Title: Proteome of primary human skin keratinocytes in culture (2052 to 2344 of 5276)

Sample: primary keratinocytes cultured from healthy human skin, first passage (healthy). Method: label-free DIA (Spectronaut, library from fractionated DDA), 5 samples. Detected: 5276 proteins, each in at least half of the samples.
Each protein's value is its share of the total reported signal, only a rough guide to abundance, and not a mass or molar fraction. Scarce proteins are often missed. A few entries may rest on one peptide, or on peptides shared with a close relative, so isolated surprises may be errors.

rank	gene	accession	protein name	amount (ppm)	detected in
2052	NUMA1	Q14980	Nuclear mitotic apparatus protein 1	47	5/5
2053	WWOX	Q9NZC7	WW domain-containing oxidoreductase	47	3/5
2054	KRT1	P04264	Keratin, type II cytoskeletal 1	47	5/5
2055	IDI1	Q13907	Isopentenyl-diphosphate Delta-isomerase 1	47	5/5
2056	TRIR	Q9BQ61	Telomerase RNA component interacting RNase	47	5/5
2057	RANBP2	P49792	E3 SUMO-protein ligase RanBP2	47	5/5
2058	PDLIM5	Q96HC4	PDZ and LIM domain protein 5	47	5/5
2059	MRPL1	Q9BYD6	Large ribosomal subunit protein uL1m	47	5/5
2060	SPTLC1	O15269	Serine palmitoyltransferase 1	47	5/5
2061	PRPS2	P11908	Ribose-phosphate pyrophosphokinase 2	47	5/5
2062	NAT10	Q9H0A0	RNA cytidine acetyltransferase	47	5/5
2063	AKR1C1	Q04828	Aldo-keto reductase family 1 member C1	47	5/5
2064	FAT1	Q14517	Protocadherin Fat 1	47	5/5
2065	TRAPPC8	Q9Y2L5	Trafficking protein particle complex subunit 8	47	5/5
2066	TPD52	P55327	Tumor protein D52	47	5/5
2067	EPHB4	P54760	Ephrin type-B receptor 4	47	4/5
2068	CLPX	O76031	ATP-dependent clpX-like chaperone, mitochondrial	47	5/5
2069	LMF2	Q9BU23	Lipase maturation factor 2	47	5/5
2070	PPP4C	P60510	Serine/threonine-protein phosphatase 4 catalytic subunit	47	5/5
2071	POLR2A	P24928	DNA-directed RNA polymerase II subunit RPB1	47	5/5
2072	RELA	Q04206	Transcription factor p65	47	5/5
2073	GLYR1	Q49A26	Cytokine-like nuclear factor N-PAC	47	5/5
2074	HEBP1	Q9NRV9	Heme-binding protein 1	47	5/5
2075	PNPLA6	Q8IY17	Patatin-like phospholipase domain-containing protein 6	47	5/5
2076	NDUFA11	Q86Y39	NADH dehydrogenase [ubiquinone] 1 alpha subcomplex subunit 11	47	5/5
2077	POLR2L	P62875	DNA-directed RNA polymerases I, II, and III subunit RPABC5	47	5/5
2078	ARMC10	Q8N2F6	Armadillo repeat-containing protein 10	47	5/5
2079	CAT	P04040	Catalase	47	5/5
2080	NIT1	Q86X76	Deaminated glutathione amidase	47	5/5
2081	NUP54	Q7Z3B4	Nucleoporin p54	47	5/5
2082	DPP9	Q86TI2	Dipeptidyl peptidase 9	47	5/5
2083	POLR2B	P30876	DNA-directed RNA polymerase II subunit RPB2	47	5/5
2084	ATL2	Q8NHH9	Atlastin-2	47	5/5
2085	LOC102724159	A0A0B4J2E5		47	5/5
2086	TOMM7	Q9P0U1	Mitochondrial import receptor subunit TOM7 homolog	46	3/5
2087	CALML5	Q9NZT1	Calmodulin-like protein 5	46	5/5
2088	BROX	Q5VW32	BRO1 domain-containing protein BROX	46	4/5
2089	COPS4	Q9BT78	COP9 signalosome complex subunit 4	46	5/5
2090	NUDT5	Q9UKK9	ADP-sugar pyrophosphatase	46	5/5
2091	MACROH2A2	Q9P0M6	Core histone macro-H2A.2	46	5/5
2092	RCL1	Q9Y2P8	RNA 3'-terminal phosphate cyclase-like protein	46	5/5
2093	EEA1	Q15075	Early endosome antigen 1	46	5/5
2094	ILVBL	A1L0T0	2-hydroxyacyl-CoA lyase 2	46	5/5
2095	SLC44A2	Q8IWA5	Choline transporter-like protein 2	46	5/5
2096	PPIH	O43447	Peptidyl-prolyl cis-trans isomerase H	46	5/5
2097	RAD50	Q92878	DNA repair protein RAD50	46	5/5
2098	NDUFB3	O43676	NADH dehydrogenase [ubiquinone] 1 beta subcomplex subunit 3	46	5/5
2099	TMEM230	Q96A57	Transmembrane protein 230	46	4/5
2100	IPO4	Q8TEX9	Importin-4	46	5/5
2101	STIM1	Q13586	Stromal interaction molecule 1	46	5/5
2102	SNX6	Q9UNH7	Sorting nexin-6	46	5/5
2103	AGK	Q53H12	Acylglycerol kinase, mitochondrial	46	5/5
2104	QPCTL	Q9NXS2	Glutaminyl-peptide cyclotransferase-like protein	46	5/5
2105	TWF1	Q12792	Twinfilin-1	46	5/5
2106	DCAF13	Q9NV06	DDB1- and CUL4-associated factor 13	46	5/5
2107	FKBP8	Q14318	Peptidyl-prolyl cis-trans isomerase FKBP8	46	5/5
2108	AFP	P02771	Alpha-fetoprotein	46	5/5
2109	ALDH1A1	P00352	Aldehyde dehydrogenase 1A1	46	5/5
2110	CUL3	Q13618	Cullin-3	46	5/5
2111	YAP1	P46937	Transcriptional coactivator YAP1	46	5/5
2112	ITPR2	Q14571	Inositol 1,4,5-trisphosphate-gated calcium channel ITPR2	45	5/5
2113	ARL2	P36404	ADP-ribosylation factor-like protein 2	45	5/5
2114	SPCS1	Q9Y6A9	Signal peptidase complex subunit 1	45	5/5
2115	CLIP2	Q9UDT6	CAP-Gly domain-containing linker protein 2	45	5/5
2116	ADAR	P55265	Double-stranded RNA-specific adenosine deaminase	45	5/5
2117	PPP3R1	P63098	Calcineurin subunit B type 1	45	4/5
2118	MAN2A1	Q16706	Alpha-mannosidase 2	45	5/5
2119	PMPCA	Q10713	Mitochondrial-processing peptidase subunit alpha	45	5/5
2120	DNAJC11	Q9NVH1	DnaJ homolog subfamily C member 11	45	5/5
2121	UBE2R2	Q712K3	Ubiquitin-conjugating enzyme E2 R2	45	5/5
2122	CYB5R2	Q6BCY4	NADH-cytochrome b5 reductase 2	45	5/5
2123	RAB34	Q9BZG1	Ras-related protein Rab-34	45	4/5
2124	PYCR1	P32322	Pyrroline-5-carboxylate reductase 1, mitochondrial	45	5/5
2125	ERGIC1	Q969X5	Endoplasmic reticulum-Golgi intermediate compartment protein 1	45	5/5
2126	TBL2	Q9Y4P3	Transducin beta-like protein 2	45	5/5
2127	CTSA	P10619	Lysosomal protective protein	45	5/5
2128	CD82	P27701	CD82 antigen	45	5/5
2129	EIF2AK2	P19525	Interferon-induced, double-stranded RNA-activated protein kinase	45	5/5
2130	MRPL22	Q9NWU5	Large ribosomal subunit protein uL22m	45	5/5
2131	SDCBP	O00560	Syntenin-1	45	4/5
2132	PTPA	Q15257	Serine/threonine-protein phosphatase 2A activator	45	5/5
2133	GLB1	P16278	Beta-galactosidase	45	5/5
2134	IDH3G	P51553	Isocitrate dehydrogenase [NAD] subunit gamma, mitochondrial	45	4/5
2135	FAM162A	Q96A26	Protein FAM162A	45	5/5
2136	TIMM10	P62072	Mitochondrial import inner membrane translocase subunit Tim10	45	5/5
2137	IST1	P53990	IST1 homolog	45	5/5
2138	SNRNP40	Q96DI7	U5 small nuclear ribonucleoprotein 40 kDa protein	45	5/5
2139	RPS6KA4	O75676	Ribosomal protein S6 kinase alpha-4	45	5/5
2140	UCHL1	P09936	Ubiquitin carboxyl-terminal hydrolase isozyme L1	45	5/5
2141	LRRFIP2	Q9Y608	Leucine-rich repeat flightless-interacting protein 2	45	5/5
2142	RPA2	P15927	Replication protein A 32 kDa subunit	44	4/5
2143	DFFA	O00273	DNA fragmentation factor subunit alpha	44	5/5
2144	HLA-B	P01889	HLA class I histocompatibility antigen, B alpha chain	44	4/5
2145	GATAD2A	Q86YP4	Transcriptional repressor p66-alpha	44	5/5
2146	PPM1G	O15355	Protein phosphatase 1G	44	5/5
2147	SLC25A22	Q9H936	Mitochondrial glutamate carrier 1	44	5/5
2148	EIF2A	Q9BY44	Eukaryotic translation initiation factor 2A	44	5/5
2149	LAMTOR2	Q9Y2Q5	Ragulator complex protein LAMTOR2	44	5/5
2150	CLTCL1	P53675	Clathrin heavy chain 2	44	5/5
2151	EIF1AX	P47813	Eukaryotic translation initiation factor 1A, X-chromosomal	44	5/5
2152	EML2	O95834	Echinoderm microtubule-associated protein-like 2	44	5/5
2153	OSTM1	Q86WC4	Osteopetrosis-associated transmembrane protein 1	44	4/5
2154	FBXO22	Q8NEZ5	F-box only protein 22	44	5/5
2155	CD276	Q5ZPR3	CD276 antigen	44	5/5
2156	LSM14A	Q8ND56	Protein LSM14 homolog A	44	5/5
2157	DLG5	Q8TDM6	Disks large homolog 5	44	5/5
2158	GIPC1	O14908	PDZ domain-containing protein GIPC1	44	5/5
2159	ZFR	Q96KR1	Zinc finger RNA-binding protein	44	5/5
2160	ITGA5	P08648	Integrin alpha-5	44	5/5
2161	COPS3	Q9UNS2	COP9 signalosome complex subunit 3	44	5/5
2162	RALB	P11234	Ras-related protein Ral-B	44	5/5
2163	NSA2	O95478	Ribosome biogenesis protein NSA2 homolog	44	5/5
2164	HIP1R	O75146	Huntingtin-interacting protein 1-related protein	44	5/5
2165	MEMO1	Q9Y316	Protein MEMO1	44	5/5
2166	MRPS33	Q9Y291	Small ribosomal subunit protein mS33	44	5/5
2167	AP3D1	O14617	AP-3 complex subunit delta-1	44	5/5
2168	PRPF40A	O75400	Pre-mRNA-processing factor 40 homolog A	44	5/5
2169	RBM12	Q9NTZ6	RNA-binding protein 12	44	5/5
2170	GC	D6RF35	Vitamin D-binding protein	44	5/5
2171	ZW10	O43264	Centromere/kinetochore protein zw10 homolog	44	5/5
2172	NDUFB4	O95168	NADH dehydrogenase [ubiquinone] 1 beta subcomplex subunit 4	43	5/5
2173	EPS15	P42566	Epidermal growth factor receptor substrate 15	43	5/5
2174	GTF2F1	P35269	General transcription factor IIF subunit 1	43	5/5
2175	OGA	O60502	Protein O-GlcNAcase	43	5/5
2176	MRPL21	Q7Z2W9	Large ribosomal subunit protein bL21m	43	5/5
2177	IMPDH1	P20839	Inosine-5'-monophosphate dehydrogenase 1	43	5/5
2178	MRPS25	P82663	Small ribosomal subunit protein mS25	43	5/5
2179	STX8	Q9UNK0	Syntaxin-8	43	5/5
2180	LSM12	Q3MHD2	Protein LSM12	43	5/5
2181	TOMM34	Q15785	Mitochondrial import receptor subunit TOM34	43	5/5
2182	RAB4A	P20338	Ras-related protein Rab-4A	43	5/5
2183	PPP5C	P53041	Serine/threonine-protein phosphatase 5	43	5/5
2184	UBAC2	Q8NBM4	Ubiquitin-associated domain-containing protein 2	43	5/5
2185	CCDC86	Q9H6F5	Coiled-coil domain-containing protein 86	43	5/5
2186	DNAJC8	O75937	DnaJ homolog subfamily C member 8	43	5/5
2187	SMARCA1	P28370	SWI/SNF-related matrix-associated actin-dependent regulator of chromatin subfamily A member 1	43	5/5
2188	IFITM3	E9PS44	Interferon induced transmembrane protein 3	43	5/5
2189	CELF1	Q92879	CUGBP Elav-like family member 1	43	4/5
2190	RIDA	P52758	2-iminobutanoate/2-iminopropanoate deaminase	43	5/5
2191	PPP1R12A	O14974	Protein phosphatase 1 regulatory subunit 12A	43	5/5
2192	E9PSI1	E9PSI1	Transmembrane 9 superfamily member	43	5/5
2193	NUBP2	Q9Y5Y2	Cytosolic Fe-S cluster assembly factor NUBP2	43	5/5
2194	SMC2	O95347	Structural maintenance of chromosomes protein 2	43	5/5
2195	EXOSC3	Q9NQT5	Exosome complex component RRP40	43	5/5
2196	ZFP36L1	Q07352	mRNA decay activator protein ZFP36L1	43	5/5
2197	SNX12	Q9UMY4	Sorting nexin-12	42	5/5
2198	NELFB	Q8WX92	Negative elongation factor B	42	5/5
2199	NDUFS5	O43920	NADH dehydrogenase [ubiquinone] iron-sulfur protein 5	42	5/5
2200	PEA15	Q15121	Astrocytic phosphoprotein PEA-15	42	5/5
2201	UBQLN2	Q9UHD9	Ubiquilin-2	42	5/5
2202	PDCD11	Q14690	Protein RRP5 homolog	42	5/5
2203	TMEM192	Q8IY95	Transmembrane protein 192	42	4/5
2204	MRPL46	Q9H2W6	Large ribosomal subunit protein mL46	42	5/5
2205	ALDH1L1	O75891	Cytosolic 10-formyltetrahydrofolate dehydrogenase	42	5/5
2206	XRCC1	P18887	DNA repair protein XRCC1	42	5/5
2207	RRP8	O43159	Ribosomal RNA-processing protein 8	42	5/5
2208	ATP6V1A	P38606	V-type proton ATPase catalytic subunit A	42	5/5
2209	OSGEP	Q9NPF4	tRNA N6-adenosine threonylcarbamoyltransferase	42	5/5
2210	ARHGEF15	O94989	Rho guanine nucleotide exchange factor 15	42	5/5
2211	NUP98	P52948	Nuclear pore complex protein Nup98-Nup96	42	5/5
2212	TMUB1	Q9BVT8	Transmembrane and ubiquitin-like domain-containing protein 1	42	5/5
2213	RBP1	A0A0A0MQT0	Retinol binding protein 1	42	5/5
2214	SUMF2	Q8NBJ7	Inactive C-alpha-formylglycine-generating enzyme 2	42	5/5
2215	STRN	O43815	Striatin	42	5/5
2216	ABHD10	Q9NUJ1	Palmitoyl-protein thioesterase ABHD10, mitochondrial	42	5/5
2217	F3	P13726	Tissue factor	42	5/5
2218	SH3PXD2B	A1X283	SH3 and PX domain-containing protein 2B	42	5/5
2219	ZRANB2	O95218	Zinc finger Ran-binding domain-containing protein 2	42	5/5
2220	ASRGL1	Q7L266	Isoaspartyl peptidase/L-asparaginase	42	3/5
2221	MRPL27	Q9P0M9	Large ribosomal subunit protein bL27m	42	5/5
2222	SLC38A2	Q96QD8	Sodium-coupled neutral amino acid symporter 2	42	5/5
2223	CSK	P41240	Tyrosine-protein kinase CSK	42	5/5
2224	OSBPL8	Q9BZF1	Oxysterol-binding protein-related protein 8	42	5/5
2225	RAB1B	Q9H0U4	Ras-related protein Rab-1B	42	5/5
2226	SORD	Q00796	Sorbitol dehydrogenase	41	5/5
2227	SEPHS1	P49903	Selenide, water dikinase 1	41	5/5
2228	AKAP12	Q02952	A-kinase anchor protein 12	41	5/5
2229	STING1	Q86WV6	Stimulator of interferon genes protein	41	5/5
2230	GRWD1	Q9BQ67	Glutamate-rich WD repeat-containing protein 1	41	5/5
2231	DIAPH2	O60879	Protein diaphanous homolog 2	41	5/5
2232	TSG101	Q99816	Tumor susceptibility gene 101 protein	41	5/5
2233	HMGCL	P35914	Hydroxymethylglutaryl-CoA lyase, mitochondrial	41	5/5
2234	ARL6IP4	Q66PJ3	ADP-ribosylation factor-like protein 6-interacting protein 4	41	5/5
2235	SNX2	O60749	Sorting nexin-2	41	5/5
2236	MRPS34	P82930	Small ribosomal subunit protein mS34	41	5/5
2237	NDUFS4	O43181	NADH dehydrogenase [ubiquinone] iron-sulfur protein 4, mitochondrial	41	5/5
2238	P4HA2	O15460	Prolyl 4-hydroxylase subunit alpha-2	41	5/5
2239	GALE	Q14376	UDP-glucose 4-epimerase	41	5/5
2240	MAPRE3	Q9UPY8	Microtubule-associated protein RP/EB family member 3	41	5/5
2241	SLC38A5	Q8WUX1	Sodium-coupled neutral amino acid transporter 5	41	4/5
2242	SIRT5	Q9NXA8	NAD-dependent protein deacylase sirtuin-5, mitochondrial	41	5/5
2243	EMC2	Q15006	ER membrane protein complex subunit 2	41	5/5
2244	ATP6V0A1	Q93050	V-type proton ATPase 116 kDa subunit a 1	41	5/5
2245	PRPSAP2	O60256	Phosphoribosyl pyrophosphate synthase-associated protein 2	41	4/5
2246	CHORDC1	Q9UHD1	Cysteine and histidine-rich domain-containing protein 1	41	5/5
2247	CCDC6	Q16204	Coiled-coil domain-containing protein 6	41	5/5
2248	CARM1	Q86X55	Histone-arginine methyltransferase CARM1	41	5/5
2249	PLBD2	Q8NHP8	Putative phospholipase B-like 2	41	5/5
2250	SMARCA5	O60264	SWI/SNF-related matrix-associated actin-dependent regulator of chromatin subfamily A member 5	41	5/5
2251	MAN2B1	O00754	Lysosomal alpha-mannosidase	41	5/5
2252	IFI16	Q16666	Gamma-interferon-inducible protein 16	41	5/5
2253	DCTN4	Q9UJW0	Dynactin subunit 4	41	5/5
2254	TMEM126A	Q9H061	Transmembrane protein 126A	41	5/5
2255	RRP1B	Q14684	Ribosomal RNA processing protein 1 homolog B	41	5/5
2256	NDRG3	Q9UGV2	Protein NDRG3	41	5/5
2257	PNKP	Q96T60	Bifunctional polynucleotide phosphatase/kinase	41	5/5
2258	PRRC2C	Q9Y520	Protein PRRC2C	41	5/5
2259	SWAP70	Q9UH65	Switch-associated protein 70	41	5/5
2260	WDR43	Q15061	WD repeat-containing protein 43	41	5/5
2261	EML4	Q9HC35	Echinoderm microtubule-associated protein-like 4	41	5/5
2262	BID	P55957	BH3-interacting domain death agonist	41	5/5
2263	AFDN	P55196	Afadin	41	5/5
2264	SLC30A7	Q8NEW0	Zinc transporter 7	41	5/5
2265	RAB25	P57735	Ras-related protein Rab-25	41	5/5
2266	BCKDHB	P21953	2-oxoisovalerate dehydrogenase subunit beta, mitochondrial	41	5/5
2267	SF3B5	Q9BWJ5	Splicing factor 3B subunit 5	41	5/5
2268	ABI2	Q9NYB9	Abl interactor 2	41	5/5
2269	NUP133	Q8WUM0	Nuclear pore complex protein Nup133	41	5/5
2270	CPD	O75976	Carboxypeptidase D	40	5/5
2271	NIPSNAP3A	Q9UFN0	Protein NipSnap homolog 3A	40	5/5
2272	SERPINE1	P05121	Plasminogen activator inhibitor 1	40	5/5
2273	HDAC1	Q13547	Histone deacetylase 1	40	5/5
2274	GSTM3	P21266	Glutathione S-transferase Mu 3	40	5/5
2275	MRPL32	Q9BYC8	Large ribosomal subunit protein bL32m	40	5/5
2276	CISD1	Q9NZ45	CDGSH iron-sulfur domain-containing protein 1	40	5/5
2277	CPSF1	Q10570	Cleavage and polyadenylation specificity factor subunit 1	40	5/5
2278	UTP15	Q8TED0	U3 small nucleolar RNA-associated protein 15 homolog	40	5/5
2279	PUS1	Q9Y606	Pseudouridylate synthase 1 homolog	40	5/5
2280	ARF6	P62330	ADP-ribosylation factor 6	40	5/5
2281	NFU1	Q9UMS0	NFU1 iron-sulfur cluster scaffold homolog, mitochondrial	40	5/5
2282	RNASEH2C	Q8TDP1	Ribonuclease H2 subunit C	40	4/5
2283	WRNIP1	Q96S55	ATPase WRNIP1	40	5/5
2284	DYNLT1	P63172	Dynein light chain Tctex-type 1	40	5/5
2285	CNBP	P62633	CCHC-type zinc finger nucleic acid binding protein	40	5/5
2286	NDFIP1	Q9BT67	NEDD4 family-interacting protein 1	40	5/5
2287	EHD2	Q9NZN4	EH domain-containing protein 2	40	5/5
2288	SLC4A7	Q9Y6M7	Sodium bicarbonate cotransporter 3	40	5/5
2289	PRSS8	Q16651	Prostasin	40	5/5
2290	SRC	P12931	Proto-oncogene tyrosine-protein kinase Src	40	5/5
2291	SLAIN2	Q9P270	SLAIN motif-containing protein 2	40	5/5
2292	CPSF2	Q9P2I0	Cleavage and polyadenylation specificity factor subunit 2	40	5/5
2293	SEPTIN11	Q9NVA2	Septin-11	40	5/5
2294	ZCCHC8	Q6NZY4	Zinc finger CCHC domain-containing protein 8	40	5/5
2295	SH3KBP1	Q96B97	SH3 domain-containing kinase-binding protein 1	40	5/5
2296	RNF214	Q8ND24	RING finger protein 214	40	4/5
2297	ATG3	Q9NT62	Ubiquitin-like-conjugating enzyme ATG3	40	5/5
2298	NOC2L	Q9Y3T9	Nucleolar complex protein 2 homolog	40	5/5
2299	ATXN2L	Q8WWM7	Ataxin-2-like protein	40	5/5
2300	CBX4	O00257	E3 SUMO-protein ligase CBX4	40	4/5
2301	KIF13B	Q9NQT8	Kinesin-like protein KIF13B	40	5/5
2302	FKBP11	Q9NYL4	Peptidyl-prolyl cis-trans isomerase FKBP11	40	5/5
2303	SNX9	Q9Y5X1	Sorting nexin-9	40	5/5
2304	TRMT61A	Q96FX7	tRNA (adenine(58)-N(1))-methyltransferase catalytic subunit TRMT61A	40	5/5
2305	SYNE1	Q8NF91	Nesprin-1	40	5/5
2306	GAPVD1	Q14C86	GTPase-activating protein and VPS9 domain-containing protein 1	40	5/5
2307	SYAP1	Q96A49	Synapse-associated protein 1	40	5/5
2308	CPNE8	Q86YQ8	Copine-8	40	5/5
2309	TRAM1	Q15629	Translocating chain-associated membrane protein 1	40	5/5
2310	MRPL2	Q5T653	Large ribosomal subunit protein uL2m	40	5/5
2311	NIBAN1	Q9BZQ8	Protein Niban 1	40	5/5
2312	CDC73	Q6P1J9	Parafibromin	40	5/5
2313	AATF	Q9NY61	Protein AATF	40	5/5
2314	NSUN2	Q08J23	RNA cytosine C(5)-methyltransferase NSUN2	40	5/5
2315	FCF1	Q9Y324	rRNA-processing protein FCF1 homolog	40	5/5
2316	NOL7	Q9UMY1	U3 small nucleolar RNA-associated protein NOL7	40	5/5
2317	RO60	P10155	RNA-binding protein RO60	40	5/5
2318	MGAT1	P26572	Alpha-1,3-mannosyl-glycoprotein 2-beta-N-acetylglucosaminyltransferase	39	5/5
2319	IKBIP	Q70UQ0	Inhibitor of nuclear factor kappa-B kinase-interacting protein	39	5/5
2320	MPST	P25325	3-mercaptopyruvate sulfurtransferase	39	5/5
2321	AIMP1	Q12904	Aminoacyl tRNA synthase complex-interacting multifunctional protein 1	39	5/5
2322	FIP1L1	Q6UN15	Pre-mRNA 3'-end-processing factor FIP1	39	5/5
2323	TNFRSF10B	O14763	Tumor necrosis factor receptor superfamily member 10B	39	5/5
2324	SEPTIN8	Q92599	Septin-8	39	5/5
2325	LOXL3	P58215	Lysyl oxidase homolog 3	39	4/5
2326	BAIAP2	Q9UQB8	BAR/IMD domain-containing adapter protein 2	39	5/5
2327	STK39	Q9UEW8	STE20/SPS1-related proline-alanine-rich protein kinase	39	4/5
2328	FGFBP1	Q14512	Fibroblast growth factor-binding protein 1	39	4/5
2329	XPOT	O43592	Exportin-T	39	5/5
2330	PBDC1	Q9BVG4	Protein PBDC1	39	5/5
2331	OPA1	O60313	Dynamin-like GTPase OPA1, mitochondrial	39	5/5
2332	NUFIP2	Q7Z417	FMR1-interacting protein NUFIP2	39	5/5
2333	PLCG1	P19174	1-phosphatidylinositol 4,5-bisphosphate phosphodiesterase gamma-1	39	5/5
2334	LRBA	P50851	Lipopolysaccharide-responsive and beige-like anchor protein	39	5/5
2335	POLR1A	O95602	DNA-directed RNA polymerase I subunit RPA1	39	5/5
2336	RPAP3	Q9H6T3	RNA polymerase II-associated protein 3	39	5/5
2337	ERMP1	Q7Z2K6	Endoplasmic reticulum metallopeptidase 1	39	5/5
2338	BPGM	P07738	Bisphosphoglycerate mutase	39	5/5
2339	NOL8	Q76FK4	Nucleolar protein 8	39	4/5
2340	ISOC2	Q96AB3	Isochorismatase domain-containing protein 2	39	5/5
2341	NUBPL	Q8TB37	Iron-sulfur cluster transfer protein NUBPL	39	5/5
2342	ATAD1	Q8NBU5	Outer mitochondrial transmembrane helix translocase	39	5/5
2343	GNA11	P29992	Guanine nucleotide-binding protein subunit alpha-11	39	5/5
2344	HMGN4	O00479	High mobility group nucleosome-binding domain-containing protein 4	39	5/5